Pseudomonas putida PP_3484 – Response regulator [Q88H77]

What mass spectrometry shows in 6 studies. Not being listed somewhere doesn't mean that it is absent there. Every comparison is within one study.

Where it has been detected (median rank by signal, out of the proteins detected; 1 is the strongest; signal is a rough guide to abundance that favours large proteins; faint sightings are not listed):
  cultured cells  rank 1300 of 2100 (3 studies, 1300 to 1400)

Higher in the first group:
  CRISPRi PP_0814+PP_0815+PP_1506 vs control strain, in Pseudomonas putida KT2440 CRISPRi strains engineered for isoprenol production: 3.6× (n=3)
  0.2 mM NaF vs no NaF in crcB deletion, in Pseudomonas putida KT2440 cells in early exponential growth: 2.5× (n=3)

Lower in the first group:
  evolved strain LSM1 vs parental strain JE3692, both in glucose minimal medium, in cells of engineered Pseudomonas putida KT2440 strains: 2.7× (n=4)